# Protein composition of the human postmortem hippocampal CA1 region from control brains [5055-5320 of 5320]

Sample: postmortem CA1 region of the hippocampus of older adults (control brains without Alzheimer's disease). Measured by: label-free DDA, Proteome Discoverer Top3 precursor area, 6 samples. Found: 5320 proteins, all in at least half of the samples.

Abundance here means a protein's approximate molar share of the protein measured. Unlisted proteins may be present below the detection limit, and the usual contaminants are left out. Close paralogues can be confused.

rank,gene name,name,abundance (ppm),seen in
5055,PARD6A,Partitioning defective 6 homolog alpha,1.6,5/6
5056,RNF41,E3 ubiquitin-protein ligase NRDP1,1.6,5/6
5057,ARFGAP3,ADP-ribosylation factor GTPase-activating protein 3,1.6,3/6
5058,PI16,Peptidase inhibitor 16,1.6,6/6
5059,AIG1,Androgen-induced gene 1 protein,1.6,6/6
5060,ZFAND1,AN1-type zinc finger protein 1,1.6,5/6
5061,GRM1,Metabotropic glutamate receptor 1,1.6,4/6
5062,ATXN3,Ataxin-3,1.6,4/6
5063,USP33,Ubiquitin carboxyl-terminal hydrolase 33,1.5,6/6
5064,AMFR,E3 ubiquitin-protein ligase AMFR,1.5,6/6
5065,RNF150,RING finger protein 150,1.5,6/6
5066,CDH18,Cadherin-18,1.5,4/6
5067,ARRB1,Beta-arrestin-1,1.5,5/6
5068,PTPN6,Tyrosine-protein phosphatase non-receptor type 6,1.5,5/6
5069,RBM10,RNA-binding protein 10,1.5,6/6
5070,CASTOR1,Cytosolic arginine sensor for mTORC1 subunit 1,1.5,4/6
5071,PPP1R12C,Protein phosphatase 1 regulatory subunit 12C,1.5,5/6
5072,PJA2,E3 ubiquitin-protein ligase Praja-2,1.5,5/6
5073,PHC2,Polyhomeotic-like protein 2,1.5,6/6
5074,FASTKD5,"FAST kinase domain-containing protein 5, mitochondrial",1.5,5/6
5075,SLC25A29,Mitochondrial basic amino acids transporter,1.5,4/6
5076,PLD2,Phospholipase D2,1.5,6/6
5077,IFIT2,Interferon-induced protein with tetratricopeptide repeats 2,1.5,6/6
5078,RFFL,E3 ubiquitin-protein ligase rififylin,1.5,6/6
5079,MPZ,Myelin protein P0,1.5,6/6
5080,NCKAP1L,Nck-associated protein 1-like,1.5,6/6
5081,SPCS2,Signal peptidase complex subunit 2,1.5,5/6
5082,PLRG1,Pleiotropic regulator 1,1.5,6/6
5083,SNX25,Sorting nexin-25,1.5,6/6
5084,CKMT2,"Creatine kinase S-type, mitochondrial",1.5,4/6
5085,TRMT1,tRNA (guanine(26)-N(2))-dimethyltransferase,1.5,5/6
5086,ENTPD6,Ectonucleoside triphosphate diphosphohydrolase 6,1.5,4/6
5087,CMC1,COX assembly mitochondrial protein homolog,1.5,6/6
5088,LRBA,Lipopolysaccharide-responsive and beige-like anchor protein,1.5,6/6
5089,NEURL4,Neuralized-like protein 4,1.5,6/6
5090,TAMALIN,Protein TAMALIN,1.4,5/6
5091,PIEZO1,Piezo-type mechanosensitive ion channel component 1,1.4,6/6
5092,SLITRK2,SLIT and NTRK-like protein 2,1.4,6/6
5093,IGFBP7,Insulin-like growth factor-binding protein 7,1.4,5/6
5094,CSMD2,CUB and sushi domain-containing protein 2,1.4,5/6
5095,UBP1,Upstream-binding protein 1,1.4,6/6
5096,MSH2,DNA mismatch repair protein Msh2,1.4,5/6
5097,ARMCX1,Armadillo repeat-containing X-linked protein 1,1.4,5/6
5098,MRPL28,Large ribosomal subunit protein bL28m,1.4,5/6
5099,ARHGEF1,Rho guanine nucleotide exchange factor 1,1.4,5/6
5100,C2orf49,Ashwin,1.4,5/6
5101,HDAC1,Histone deacetylase 1,1.4,4/6
5102,BMP2K,BMP-2-inducible protein kinase,1.4,6/6
5103,TGFB2,Transforming growth factor beta-2 proprotein,1.4,6/6
5104,PDE4DIP,Myomegalin,1.4,6/6
5105,CGNL1,Cingulin-like protein 1,1.4,6/6
5106,LTBP2,Latent-transforming growth factor beta-binding protein 2,1.4,6/6
5107,ITGA9,Integrin alpha-9,1.4,4/6
5108,ARIH2,E3 ubiquitin-protein ligase ARIH2,1.4,6/6
5109,GHITM,Growth hormone-inducible transmembrane protein,1.4,3/6
5110,GRM8,Metabotropic glutamate receptor 8,1.4,3/6
5111,MGRN1,E3 ubiquitin-protein ligase MGRN1,1.4,6/6
5112,GYG2,Glycogenin-2,1.4,4/6
5113,HMGN5,High mobility group nucleosome-binding domain-containing protein 5,1.4,6/6
5114,ATN1,Atrophin-1,1.4,5/6
5115,GFRA1,GDNF family receptor alpha-1,1.4,4/6
5116,TMEM178A,Transmembrane protein 178A,1.4,5/6
5117,FBXO6,F-box only protein 6,1.3,4/6
5118,DPH2,2-(3-amino-3-carboxypropyl)histidine synthase subunit 2,1.3,5/6
5119,PRP4K,Serine/threonine-protein kinase PRP4 homolog,1.3,5/6
5120,AKT1S1,Proline-rich AKT1 substrate 1,1.3,5/6
5121,CELF4,CUGBP Elav-like family member 4,1.3,3/6
5122,TMEM175,Endosomal/lysosomal proton channel TMEM175,1.3,5/6
5123,HEXA,Beta-hexosaminidase subunit alpha,1.3,4/6
5124,OPRD1,Delta-type opioid receptor,1.3,4/6
5125,RCHY1,RING finger and CHY zinc finger domain-containing protein 1,1.3,6/6
5126,SRPK1,SRSF protein kinase 1,1.3,5/6
5127,YTHDF3,YTH domain-containing family protein 3,1.3,5/6
5128,GRID2IP,Delphilin,1.3,6/6
5129,SLC25A33,Solute carrier family 25 member 33,1.3,5/6
5130,SMARCA4,SWI/SNF-related matrix-associated actin-dependent regulator of chromatin subfamily A member 4,1.3,4/6
5131,MON1A,Vacuolar fusion protein MON1 homolog A,1.3,4/6
5132,TNRC6B,Trinucleotide repeat-containing gene 6B protein,1.2,5/6
5133,SNW1,SNW domain-containing protein 1,1.2,5/6
5134,STEAP2,Metalloreductase STEAP2,1.2,6/6
5135,KCTD10,BTB/POZ domain-containing adapter for CUL3-mediated RhoA degradation protein 3,1.2,6/6
5136,P4HTM,Transmembrane prolyl 4-hydroxylase,1.2,4/6
5137,CLPX,"ATP-dependent clpX-like chaperone, mitochondrial",1.2,6/6
5138,LAIR1,Leukocyte-associated immunoglobulin-like receptor 1,1.2,6/6
5139,CPSF3,Cleavage and polyadenylation specificity factor subunit 3,1.2,5/6
5140,GLCCI1,Glucocorticoid-induced transcript 1 protein,1.2,4/6
5141,IGHG4,Immunoglobulin heavy constant gamma 4,1.2,3/6
5142,FMR1,Fragile X messenger ribonucleoprotein 1,1.2,5/6
5143,WASH6P,WAS protein family homolog 6,1.2,4/6
5144,GOLGA5,Golgin subfamily A member 5,1.2,3/6
5145,IFT140,Intraflagellar transport protein 140 homolog,1.2,6/6
5146,GIT2,ARF GTPase-activating protein GIT2,1.2,5/6
5147,MFN1,Mitofusin-1,1.2,6/6
5148,GATAD2B,Transcriptional repressor p66-beta,1.2,4/6
5149,CA5B,"Carbonic anhydrase 5B, mitochondrial",1.2,5/6
5150,SV2C,Synaptic vesicle glycoprotein 2C,1.2,6/6
5151,MAP7D3,MAP7 domain-containing protein 3,1.2,5/6
5152,ASH2L,Set1/Ash2 histone methyltransferase complex subunit ASH2,1.2,5/6
5153,SYK,Tyrosine-protein kinase SYK,1.2,6/6
5154,KDM1A,Lysine-specific histone demethylase 1A,1.2,5/6
5155,ECE1,Endothelin-converting enzyme 1,1.2,4/6
5156,TPK1,Thiamine pyrophosphokinase 1,1.2,4/6
5157,OLFM3,Noelin-3,1.1,4/6
5158,USP54,Ubiquitin carboxyl-terminal hydrolase 54,1.1,4/6
5159,RELN,Reelin,1.1,6/6
5160,MCC,Colorectal mutant cancer protein,1.1,5/6
5161,EXOSC6,Exosome complex component MTR3,1.1,5/6
5162,KRT19,"Keratin, type I cytoskeletal 19",1.1,5/6
5163,FBP1,"Fructose-1,6-bisphosphatase 1",1.1,4/6
5164,MTRF1L,"Peptide chain release factor 1-like, mitochondrial",1.1,5/6
5165,NLGN1,Neuroligin-1,1.1,4/6
5166,CNOT11,CCR4-NOT transcription complex subunit 11,1.1,4/6
5167,IGHMBP2,DNA-binding protein SMUBP-2,1.1,5/6
5168,SLC11A2,Natural resistance-associated macrophage protein 2,1.1,4/6
5169,TSPYL5,Testis-specific Y-encoded-like protein 5,1.1,4/6
5170,EXOC6,Exocyst complex component 6,1.1,3/6
5171,TRA2B,Transformer-2 protein homolog beta,1.1,4/6
5172,PIK3IP1,Phosphoinositide-3-kinase-interacting protein 1,1.1,3/6
5173,PDE2A,"cGMP-dependent 3',5'-cyclic phosphodiesterase",1.1,4/6
5174,PIH1D1,PIH1 domain-containing protein 1,1,4/6
5175,ANTXR1,Anthrax toxin receptor 1,1,3/6
5176,ACOT11,Acyl-coenzyme A thioesterase 11,1,4/6
5177,MAST4,Microtubule-associated serine/threonine-protein kinase 4,1,4/6
5178,STK4,Serine/threonine-protein kinase 4,1,5/6
5179,EPB41L4B,Band 4.1-like protein 4B,1,4/6
5180,MAN1B1,"Endoplasmic reticulum mannosyl-oligosaccharide 1,2-alpha-mannosidase",1,4/6
5181,USP35,Ubiquitin carboxyl-terminal hydrolase 35,1,4/6
5182,MAGI3,"Membrane-associated guanylate kinase, WW and PDZ domain-containing protein 3",0.99,4/6
5183,PLIN4,Perilipin-4,0.99,3/6
5184,C8G,Complement component C8 gamma chain,0.99,4/6
5185,ARL6IP4,ADP-ribosylation factor-like protein 6-interacting protein 4,0.99,5/6
5186,PGAP4,GPI-N-acetylgalactosamine transferase PGAP4,0.98,4/6
5187,ARHGEF40,Rho guanine nucleotide exchange factor 40,0.97,5/6
5188,OSBPL7,Oxysterol-binding protein-related protein 7,0.95,6/6
5189,PIK3R2,Phosphatidylinositol 3-kinase regulatory subunit beta,0.95,4/6
5190,THBS4,Thrombospondin-4,0.95,5/6
5191,BAG4,BAG family molecular chaperone regulator 4,0.93,4/6
5192,ZNF483,Zinc finger protein 483,0.92,3/6
5193,ANKRD63,Ankyrin repeat domain-containing protein 63,0.92,4/6
5194,GRAMD1A,Protein Aster-A,0.9,6/6
5195,GDAP2,Ganglioside-induced differentiation-associated protein 2,0.9,5/6
5196,RAMAC,RNA guanine-N7 methyltransferase activating subunit,0.9,4/6
5197,CHRD,Chordin,0.88,6/6
5198,SEPHS1,"Selenide, water dikinase 1",0.88,3/6
5199,THUMPD3,tRNA (guanine(6)-N(2))-methyltransferase THUMP3,0.87,5/6
5200,RPL26,Large ribosomal subunit protein uL24,0.87,4/6
5201,RTN4RL1,Reticulon-4 receptor-like 1,0.87,5/6
5202,TCEAL4,Transcription elongation factor A protein-like 4,0.86,5/6
5203,HLA-E,"HLA class I histocompatibility antigen, alpha chain E",0.85,4/6
5204,OPRM1,Mu-type opioid receptor,0.85,4/6
5205,POLRMT,"DNA-directed RNA polymerase, mitochondrial",0.84,4/6
5206,CRYGS,Gamma-crystallin S,0.84,4/6
5207,BNIP3,BCL2/adenovirus E1B 19 kDa protein-interacting protein 3,0.84,5/6
5208,MAP3K12,Mitogen-activated protein kinase kinase kinase 12,0.83,5/6
5209,FADS2,Acyl-CoA 6-desaturase,0.83,5/6
5210,BTF3,Transcription factor BTF3,0.82,4/6
5211,CRLF3,Cytokine receptor-like factor 3,0.82,5/6
5212,ARHGAP18,Rho GTPase-activating protein 18,0.82,5/6
5213,IRS1,Insulin receptor substrate 1,0.81,6/6
5214,AFAP1,Actin filament-associated protein 1,0.81,4/6
5215,YTHDF1,YTH domain-containing family protein 1,0.8,3/6
5216,KCNQ3,Potassium voltage-gated channel subfamily KQT member 3,0.8,4/6
5217,STX2,Syntaxin-2,0.8,3/6
5218,PFKFB3,"6-phosphofructo-2-kinase/fructose-2,6-bisphosphatase 3",0.79,5/6
5219,NYAP2,Neuronal tyrosine-phosphorylated phosphoinositide-3-kinase adapter 2,0.78,4/6
5220,SLC19A1,Reduced folate transporter,0.77,5/6
5221,COMMD3,COMM domain-containing protein 3,0.77,4/6
5222,INPP5F,Phosphatidylinositide phosphatase SAC2,0.76,5/6
5223,NNMT,Nicotinamide N-methyltransferase,0.76,3/6
5224,OLFML3,Olfactomedin-like protein 3,0.75,4/6
5225,NOTCH1,Neurogenic locus notch homolog protein 1,0.75,5/6
5226,TREX1,Three-prime repair exonuclease 1,0.75,5/6
5227,SPRY2,Protein sprouty homolog 2,0.73,5/6
5228,CAPRIN2,Caprin-2,0.72,3/6
5229,TRIP6,Thyroid receptor-interacting protein 6,0.72,4/6
5230,WARS2,"Tryptophan--tRNA ligase, mitochondrial",0.72,3/6
5231,SLC2A5,"Solute carrier family 2, facilitated glucose transporter member 5",0.71,4/6
5232,HMG20A,High mobility group protein 20A,0.71,3/6
5233,XRN1,5'-3' exoribonuclease 1,0.71,5/6
5234,VSNL1,Visinin-like protein 1,0.7,4/6
5235,ADSS1,Adenylosuccinate synthetase isozyme 1,0.7,5/6
5236,SLC6A4,Sodium-dependent serotonin transporter,0.7,4/6
5237,DDX50,ATP-dependent RNA helicase DDX50,0.69,4/6
5238,LAMTOR1,Ragulator complex protein LAMTOR1,0.69,3/6
5239,NCCRP1,F-box only protein 50,0.69,3/6
5240,WDTC1,WD and tetratricopeptide repeats protein 1,0.69,5/6
5241,SEMA4F,Semaphorin-4F,0.68,4/6
5242,IDE,Insulin-degrading enzyme,0.68,5/6
5243,PPP4R3A,Serine/threonine-protein phosphatase 4 regulatory subunit 3A,0.67,6/6
5244,MELTF,Melanotransferrin,0.67,3/6
5245,DHX38,Pre-mRNA-splicing factor ATP-dependent RNA helicase PRP16,0.66,6/6
5246,BCL7A,B-cell CLL/lymphoma 7 protein family member A,0.66,4/6
5247,EIF4ENIF1,Eukaryotic translation initiation factor 4E transporter,0.65,4/6
5248,ZFP36L1,mRNA decay activator protein ZFP36L1,0.65,4/6
5249,MAGED1,Melanoma-associated antigen D1,0.65,5/6
5250,TRIP10,Cdc42-interacting protein 4,0.65,6/6
5251,S100A4,Protein S100-A4,0.64,3/6
5252,MAN2B1,Lysosomal alpha-mannosidase,0.64,4/6
5253,ULK3,Serine/threonine-protein kinase ULK3,0.63,3/6
5254,DISP2,Protein dispatched homolog 2,0.63,3/6
5255,RELL2,RELT-like protein 2,0.62,6/6
5256,POLR2C,DNA-directed RNA polymerase II subunit RPB3,0.61,4/6
5257,WWP1,NEDD4-like E3 ubiquitin-protein ligase WWP1,0.61,4/6
5258,HOGA1,"4-hydroxy-2-oxoglutarate aldolase, mitochondrial",0.61,3/6
5259,MGAT1,"Alpha-1,3-mannosyl-glycoprotein 2-beta-N-acetylglucosaminyltransferase",0.61,5/6
5260,HEBP2,Heme-binding protein 2,0.59,4/6
5261,KIF13B,Kinesin-like protein KIF13B,0.59,5/6
5262,TUBB8,Tubulin beta-8 chain,0.59,3/6
5263,DCAF6,DDB1- and CUL4-associated factor 6,0.59,4/6
5264,SLC2A14,"Solute carrier family 2, facilitated glucose transporter member 14",0.59,3/6
5265,ZDHHC9,Palmitoyltransferase ZDHHC9,0.58,4/6
5266,COL21A1,Collagen alpha-1(XXI) chain,0.57,4/6
5267,MYO1F,Unconventional myosin-If,0.56,5/6
5268,CSMD1,CUB and sushi domain-containing protein 1,0.54,4/6
5269,TMOD3,Tropomodulin-3,0.54,3/6
5270,MAPKAP1,Target of rapamycin complex 2 subunit MAPKAP1,0.53,3/6
5271,PGK2,Phosphoglycerate kinase 2,0.52,3/6
5272,ABTB3,Ankyrin repeat- and BTB/POZ domain-containing protein 3,0.52,5/6
5273,SCAPER,S phase cyclin A-associated protein in the endoplasmic reticulum,0.52,4/6
5274,DEFA3,Neutrophil defensin 3,0.51,3/6
5275,MCF2L2,Probable guanine nucleotide exchange factor MCF2L2,0.51,4/6
5276,NAA38,"N-alpha-acetyltransferase 38, NatC auxiliary subunit",0.5,3/6
5277,COL3A1,Collagen alpha-1(III) chain,0.5,6/6
5278,SPTLC2,Serine palmitoyltransferase 2,0.5,6/6
5279,WASH2P,WAS protein family homolog 2,0.49,3/6
5280,SLC6A5,Sodium- and chloride-dependent glycine transporter 2,0.48,3/6
5281,POLR2I,DNA-directed RNA polymerase II subunit RPB9,0.47,3/6
5282,CACNA1I,Voltage-dependent T-type calcium channel subunit alpha-1I,0.46,3/6
5283,ARHGAP45,Rho GTPase-activating protein 45,0.45,4/6
5284,ZC3H4,Zinc finger CCCH domain-containing protein 4,0.45,5/6
5285,RASL12,Ras-like protein family member 12,0.44,4/6
5286,SLIT2,Slit homolog 2 protein,0.43,3/6
5287,RPS6KA4,Ribosomal protein S6 kinase alpha-4,0.42,3/6
5288,NIBAN1,Protein Niban 1,0.42,3/6
5289,WNK3,Serine/threonine-protein kinase WNK3,0.42,3/6
5290,SBSPON,Somatomedin-B and thrombospondin type-1 domain-containing protein,0.42,3/6
5291,ADCY6,Adenylate cyclase type 6,0.41,3/6
5292,SPECC1L,Cytospin-A,0.4,5/6
5293,DMTN,Dematin,0.4,3/6
5294,ITGA6,Integrin alpha-6,0.39,3/6
5295,MOB3B,MOB kinase activator 3B,0.39,3/6
5296,PRR18,Proline-rich protein 18,0.38,4/6
5297,GPALPP1,GPALPP motifs-containing protein 1,0.36,3/6
5298,LIME1,Lck-interacting transmembrane adapter 1,0.34,4/6
5299,NTN1,Netrin-1,0.34,3/6
5300,RIGI,Antiviral innate immune response receptor RIG-I,0.34,4/6
5301,RCBTB2,RCC1 and BTB domain-containing protein 2,0.34,3/6
5302,EPHA6,Ephrin type-A receptor 6,0.34,3/6
5303,SUSD2,Sushi domain-containing protein 2,0.33,5/6
5304,XAB2,Pre-mRNA-splicing factor SYF1,0.33,3/6
5305,ANO4,Anoctamin-4,0.32,3/6
5306,GPRASP1,G-protein coupled receptor-associated sorting protein 1,0.31,3/6
5307,CDH6,Cadherin-6,0.31,3/6
5308,CAMK1G,Calcium/calmodulin-dependent protein kinase type 1G,0.31,3/6
5309,PCOLCE,Procollagen C-endopeptidase enhancer 1,0.3,3/6
5310,TMEM41A,Transmembrane protein 41A,0.28,4/6
5311,HS6ST3,Heparan-sulfate 6-O-sulfotransferase 3,0.28,3/6
5312,RING1,E3 ubiquitin-protein ligase RING1,0.27,4/6
5313,DENND5A,DENN domain-containing protein 5A,0.26,6/6
5314,RPS6KB1,Ribosomal protein S6 kinase beta-1,0.26,3/6
5315,THBS1,Thrombospondin-1,0.26,3/6
5316,GAS6,Growth arrest-specific protein 6,0.24,3/6
5317,PARP10,Protein mono-ADP-ribosyltransferase PARP10,0.2,5/6
5318,KNG1,Kininogen-1,0.19,4/6
5319,PPFIBP2,Liprin-beta-2,0.17,5/6
5320,STK25,Serine/threonine-protein kinase 25,0.13,4/6